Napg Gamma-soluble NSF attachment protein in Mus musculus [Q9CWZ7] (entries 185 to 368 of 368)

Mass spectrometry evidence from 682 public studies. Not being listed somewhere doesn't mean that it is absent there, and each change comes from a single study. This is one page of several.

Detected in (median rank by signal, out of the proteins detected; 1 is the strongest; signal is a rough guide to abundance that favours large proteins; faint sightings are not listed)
ileum  no. 2400 of 6100 (1 study)
kidney tubules  no. 2400 of 6100 (2 studies, 2300 to 2500)
heart left ventricle  no. 2100 of 4600 (2 studies, 2000 to 2200)
MII oocytes  no. 2200 of 5200 (2 studies, 2200 to 2300)
heart  no. 2100 of 4500 (20 studies, middle half 1500 to 2400)
bone marrow inflammatory monocytes  no. 2500 of 6700 (1 study)
bone marrow-derived macrophages (Mus musculus with Mycobacterium avium)  no. 1500 of 2100 (1 study)
γδT17 cells  no. 2500 of 6100 (1 study)
KP-1 cells  no. 1900 of 3600 (1 study)
small cell lung cancer cells  no. 2400 of 5700 (1 study)
osteoclasts  no. 1900 of 3400 (1 study)
spleen B cells  no. 2500 of 5900 (2 studies, 2400 to 2500)
activated splenocytes  no. 2300 of 5000 (1 study)
neural stem cells  no. 2500 of 6000 (2 studies, 2100 to 2900)
blood basophils  no. 2000 of 3700 (1 study)
saliva  no. 1500 of 2200 (1 study)
full-grown oocytes  no. 1800 of 3200 (2 studies, 1400 to 2300)
intestinal epithelial cells  no. 2800 of 7300 (1 study)
embryonic stem cells  no. 2300 of 5000 (24 studies, middle half 1800 to 2600)
blastocyst  no. 2200 of 4400 (3 studies, 1000 to 2700)
2-cell embryo  no. 1600 of 2200 (1 study)
embryo  no. 2400 of 5400 (2 studies, 2200 to 2600)
hematopoietic progenitor cells  no. 2700 of 6600 (1 study)
CLU177 cells  no. 2100 of 4100 (1 study)
adipose tissue  no. 2700 of 6500 (1 study)
leukemia stem cells  no. 2600 of 6100 (2 studies, 1800 to 3500)
J774A.1 cells  no. 2600 of 5900 (1 study)
intestinal organoids  no. 2500 of 5300 (2 studies)
cardiomyocytes  no. 2600 of 5800 (2 studies, 1600 to 3600)
brown adipose tissue  no. 2300 of 4700 (7 studies, 1600 to 2800)
left atrium  no. 2500 of 5500 (1 study)
C2C12 cells  no. 2700 of 6100 (2 studies, 2000 to 3300)
natural killer cells  no. 2300 of 4600 (1 study)
cytotoxic T cells  no. 2800 of 6600 (5 studies, 2400 to 2900)
CD4+ T cells  no. 2900 of 7100 (7 studies, 1600 to 3400)
NIH-3T3 cells  no. 2500 of 4900 (5 studies, 2000 to 3500)
spinal cord macrophages  no. 3200 of 8400 (1 study)
glomerular endothelial cells  no. 2200 of 4000 (1 study)
anterior presomitic mesoderm  no. 3100 of 7500 (1 study)
ovary  no. 2900 of 6900 (2 studies, 2800 to 3100)
pancreatic epithelial cells  no. 2600 of 5400 (1 study)
iKras PDAC cells  no. 2600 of 5100 (1 study)
pancreatic cancer cells  no. 3000 of 7100 (1 study)
left ventricle  no. 2500 of 4900 (4 studies, 2400 to 2600)
cardiac outflow tract  no. 2900 of 6200 (1 study)
kidney medullary cells  no. 2400 of 4200 (1 study)
cortical cultures  no. 2400 of 4200 (1 study)
IMG microglial cells  no. 3200 of 7700 (2 studies, 2800 to 3600)
calvaria  no. 2500 of 4600 (1 study)
right ventricle  no. 2600 of 4900 (3 studies, 2500 to 2700)
MIN6 cells  no. 3300 of 8300 (1 study)
gastruloids  no. 2600 of 5000 (1 study)
lung tumor  no. 2600 of 5000 (2 studies)
muscle stem cells  no. 2800 of 5900 (2 studies, 1800 to 3800)
lung adenocarcinoma cells  no. 2700 of 5500 (1 study)
BMA3.1A7 cells  no. 2800 of 5500 (1 study)
neocortex  no. 2700 of 5100 (1 study)
cecum  no. 2400 of 4200 (1 study)
morula  no. 2500 of 4300 (2 studies, 2200 to 2700)
activated B cells  no. 3300 of 7800 (2 studies, 2900 to 3700)
somites  no. 3300 of 7500 (1 study)
blood progenitor cells  no. 3400 of 8300 (1 study)
bone marrow-derived dendritic cells  no. 2200 of 3200 (1 study)
posterior presomitic mesoderm  no. 3300 of 7400 (1 study)
Hoxb8-derived neutrophils  no. 2500 of 3900 (1 study)
head  no. 3000 of 5800 (1 study)
LLC cells  no. 3000 of 5500 (1 study)
spinal cord stem cell cultures  no. 2800 of 4900 (1 study)
liver endothelial cells  no. 2600 of 4100 (1 study)
AML cells  no. 3000 of 5600 (1 study)
right atrium  no. 3000 of 5500 (2 studies, 2400 to 3700)
Ba/F3 cells  no. 3100 of 5300 (2 studies, 3000 to 3100)
retinal progenitor cells  no. 2900 of 4700 (1 study)
bEnd.3 cells  no. 3100 of 5300 (2 studies, 2500 to 3700)
tenocytes  no. 3400 of 6200 (1 study)
LM3 cells  no. 3300 of 5800 (1 study)
colon (Mus musculus with Citrobacter rodentium)  no. 3000 of 4700 (1 study)
AML12 cells  no. 2800 of 4100 (3 studies, 2300 to 3300)
activated CD4+ T cells  no. 3200 of 4800 (1 study)
cortical GFP-negative cells  no. 3200 of 4700 (1 study)
MEF cells  no. 3500 of 5100 (1 study)
thoracic aorta  no. 4600 of 7900 (1 study)

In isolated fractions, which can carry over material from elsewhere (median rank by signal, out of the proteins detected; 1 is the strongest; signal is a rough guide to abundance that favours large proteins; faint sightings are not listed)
hippocampus, cytosol  no. 180 of 7800 (1 study)
cerebral cortex, cytosol  no. 220 of 8200 (1 study)
striatum, synaptosomes  no. 240 of 7800 (1 study)
hippocampus, P2 membrane fraction  no. 160 of 2900 (1 study)
cerebral cortex, synaptosomes  no. 240 of 6400 (2 studies, 170 to 300)
brain, synaptoneurosomes  no. 260 of 4300 (1 study)
brain and spinal cord, myelin  no. 270 of 4400 (1 study)
hippocampus, synaptosomes  no. 260 of 3900 (6 studies, 150 to 290)
cerebral cortex, synaptoneurosomes  no. 340 of 5500 (2 studies, 240 to 440)
brain, extracellular vesicles  no. 220 of 2100 (3 studies, 220 to 290)
cortical neuron neurites, neurites  no. 330 of 4500 (1 study)
striatum, extracellular vesicles  no. 140 of 790 (1 study)
cortical neurons, membranes  no. 220 of 1900 (1 study)
brain microvessels, microvascular fragments  no. 490 of 9100 (1 study)
MH-S cells, extracellular vesicles  no. 350 of 4300 (1 study)
brain, synaptosomes  no. 240 of 1800 (1 study)
striatum synaptosomes, synaptosomes  no. 280 of 2500 (1 study)
inferior colliculus, synaptosome-enriched P2 fraction  no. 430 of 4700 (1 study)
brain, mitochondria  no. 330 of 2700 (2 studies, 310 to 340)
synaptosomes  no. 310 of 2300 (2 studies, 300 to 320)
hippocampus, FACS-sorted mossy fiber synaptosomes  no. 340 of 2400 (1 study)
brain, membranes  no. 420 of 3700 (4 studies, 260 to 810)
cortical neuron soma, soma  no. 560 of 5800 (1 study)
cerebral cortex, synaptic fraction  no. 300 of 1700 (1 study)
cerebellum, synaptic membranes  no. 490 of 3000 (1 study)
hippocampus, synaptic membranes  no. 510 of 2900 (1 study)
bone marrow-derived macrophages, phagosomes  no. 440 of 2100 (1 study)
striatum, synaptic membranes  no. 480 of 2400 (1 study)
spinal cord, insoluble fraction  no. 640 of 3800 (1 study)
gastrocnemius muscle, soluble fraction  no. 740 of 4300 (1 study)
prefrontal cortex, synaptic membranes  no. 630 of 3100 (1 study)
brain, myelin  no. 460 of 1600 (1 study)
brain, nucleus  no. 700 of 3100 (1 study)
frontal cortex, synaptosomes  no. 720 of 3000 (1 study)
kidney, nuclear extract  no. 1100 of 7200 (1 study)
retina, membranes  no. 870 of 4200 (1 study)
retina photoreceptor segments, photoreceptor segments  no. 760 of 3000 (1 study)
lung, nuclear extract  no. 1200 of 7400 (1 study)
E0771 LM2 cells, plasma membrane  no. 860 of 3300 (1 study)
T-cell blasts, exosomes  no. 900 of 3100 (1 study)
bone marrow, membranes  no. 1600 of 8500 (1 study)
liver, nuclear extract  no. 1600 of 6500 (1 study)
mesothelial cells, membranes  no. 1600 of 6000 (1 study)
C2C12 cells, cytoplasm  no. 1900 of 6900 (1 study)
small intestinal epithelial cells, membranes  no. 1800 of 6400 (1 study)

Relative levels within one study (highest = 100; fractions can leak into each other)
brain 100, kidney 16, liver 14
brain 100, kidney 20, liver 17
brain 100, subcutaneous white adipose tissue 17, kidney 16, gonadal adipose tissue 15, down to bone marrow 5
dorsal spinal cord 100, sciatic nerve 62, dorsal root ganglion 46, paw skin 20
fractions of 4T1 cells: small extracellular vesicles 100, blebbisomes 79, large extracellular vesicles 64, motile vesicles 55, down to 2800 g pellet 42

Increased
rapamycin vs no rapamycin, both with anti-IgM + anti-CD40 + IL-4, in primary B cells from mouse lymph nodes, activated in culture: 1.5× (n=3)
4 weeks vs 1 week of age, in brain of C57BL/6J mice: 2.2× (n=9)
Ant2 knockout vs wild type, in CD8 T cells from spleen of mice: quantified only in Ant2 knockout (n=5)
2i + LIF medium vs serum + LIF medium, in chromatin purified by SPACE from 46C mouse embryonic stem cells: 1.6× (n=2)
Bud23 knockout (Mck-Cre) vs Cre-negative littermate control, in hearts of 26-day-old Bud23 fl/fl mice: quantified only in Bud23 knockout (n=3)
day 4 neutrophils vs day 0 progenitors, control cells, in neutrophils differentiated from mouse Hoxb8 cells for 4 days vs mouse Hoxb8 cell-derived progenitors, before differentiation: 2.7× (n=3)
Pam3CSK4 priming then transfected Kdo2-lipid A vs untreated, in immortalized bone-marrow-derived macrophages from mice: 1.7× (n=3)
differentiated enterocyte-like state (Wnt inhibition with IWP-2) vs crypt-like state (Wnt stimulation with CHIR99021), in mini-gut organoids grown from mouse Lgr5+ intestinal stem cells in Matrigel: 2.1× (n=3)
differentiated (Wnt inhibition, IWP-2) vs crypt-like (Wnt stimulation, CHIR99021), in mini-gut organoids grown in Matrigel from mouse Lgr5+ intestinal stem cells: 2.1× (n=3)
hepatocyte-specific HyD-LIR-Venus expression (Alb-Cre) vs HyD-LIR flox/flox control without Cre, in livers of 5-week-old HyD-LIR flox/flox mice: 1.5×
HPRT1 DsiRNA lipid nanoparticles vs no lipid nanoparticles, LDLR knockout, in liver of mice: 1.6× (n=3)
hepatocyte-specific Atg7 knockout vs control, in cytoplasmic fraction of livers from 3-month-old C57BL/6 mice: 2.2×
hepatocyte Atg7 knockout with p62 S351A vs control, in cytoplasmic fraction of livers from 3-month-old C57BL/6 mice: 1.9×
hepatocyte Atg7 knockout with p62 T352A vs control, in cytoplasmic fraction of livers from 3-month-old C57BL/6 mice: 1.5×
IgE and IL-4 vs untreated, in cultured primary mouse mast cells: 1.5× (n=4)
day 21 vs day 7 of osteogenic differentiation, in matrix vesicles isolated from extracellular matrix of MC3T3-E1 mouse osteoblast cultures: 1.5× (n=3)
4F mini-oocytes (day 21) vs in vivo fully grown oocytes, in oocyte-like cells (mini-oocytes) induced in culture from mouse embryonic stem cells vs fully grown oocytes collected from ovaries of mice: 1.6× (n=3)
P0 vs E17, in neocortex lysate of CD-1 mice: 1.8× (n=3)
valinomycin vs vehicle, in mouse NIH-3T3 fibroblasts: 3.8× (n=3)
smooth muscle-specific LRP1 knockout vs wild type, in superior mesenteric artery of 14-week-old mice: 1.6× (n=4)

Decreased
activated vs naive, in primary B cells from mouse lymph nodes: 1.9× (n=3)
anti-CD40 (40 h) vs naive, in B cells purified from lymph nodes of adult C57BL/6 mice: 1.6× (n=3)
anti-CD40 + IL-4 (40 h) vs naive, in B cells purified from lymph nodes of adult C57BL/6 mice: 3× (n=3)
anti-IgM (40 h) vs naive, in B cells purified from lymph nodes of adult C57BL/6 mice: 2.2× (n=3)
anti-IgM + anti-CD40 (40 h) vs naive, in B cells purified from lymph nodes of adult C57BL/6 mice: 2.6× (n=3); this study has 2 more such comparisons
CD3/CD28 stimulation for 48 h vs not stimulated, Foxk1 knockout, in CD8+ T cells from wild-type mice: 1.8× (n=4)
wild-type C. rodentium-attached cells (6 dpi) vs uninfected, in EpCAM+ colonic epithelial cells sorted from distal colon of C57BL/6 mice: 1.3× (n=3)
DEN-induced tumor vs saline-treated liver, in mitochondria isolated from liver of adult C3H/HeJ mice: 2.2× (n=8)
DEN-induced tumor vs nontumor tissue of DEN-treated mice, in mitochondria isolated from liver of adult C3H/HeJ mice: 1.7× (n=9)
p62 T352A knock-in vs p62 wild type, both with hepatocyte Atg7 knockout, in cytoplasmic fraction of livers from 3-month-old C57BL/6 mice: 1.5×
postnatal day 15 vs day 10, in oocytes isolated from mouse ovaries: 1.5× (n=6)
24 h 2D culture of primary hepatocytes vs whole liver, in primary hepatocytes isolated from liver of adult male C57BL/6NTac mice and 2D-cultured vs liver of adult male C57BL/6NTac mice: 2.1× (n=8)

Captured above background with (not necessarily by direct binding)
APEX2 labeling vs APEX2-negative control, in streptavidin pull-downs from striatum of adult mice with APEX2 expressed in dopaminergic neurons: 16× (n=4)

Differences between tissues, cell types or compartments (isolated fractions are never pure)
MoVes vs small EVs, in extracellular vesicles from mouse 4T1 breast cancer cells: 1.7× lower (n=3)
brain capillary fraction vs whole brain lysate, in Mus musculus: 2.9× lower (n=4)
isolated brain endothelial cells vs full brain tissue, in Mus musculus: 8.3× lower (n=4)
cerebellum vs frontal cortex, in Mus musculus: 1.5× lower (n=8)
dorsal spinal cord vs dorsal root ganglia, in Mus musculus: 2.2× higher (n=6)
kidney vs brain, in Mus musculus: 6.1× lower (n=2)
kidney vs brain, in Mus musculus: 5.1× lower (n=2)
kidney vs liver, ZT4, in Mus musculus nuclear extract: 1.8× higher (n=3)
kidney vs liver, ZT7, in Mus musculus nuclear extract: 1.6× higher (n=3)
Lgr5-high cells vs Lgr5-low cells, in Mus musculus: 2× lower (n=12)
liver vs brain, in Mus musculus: 7.1× lower (n=2)
liver vs brain, in Mus musculus: 6.1× lower (n=2)
lung vs liver, ZT7, in Mus musculus nuclear extract: 1.8× higher (n=3)
mesangial cells vs endothelial cells, in Mus musculus: 1.9× higher (n=5)
podocytes vs endothelial cells, in Mus musculus: 1.9× higher (n=5)
outer nuclear layer vs photoreceptor segments, in control mice, in Mus musculus: 1.8× lower (n=6)
exosomes vs parental cell lysate, in Mus musculus T-cell blasts: 3.3× higher (n=3)
exosomes vs parental cell lysate, in Mus musculus T-cell blasts: 1.9× higher (n=3)
tendon vs muscle-tendon junction, in soleus muscle of mice, dissected into parts: 2× lower (n=4)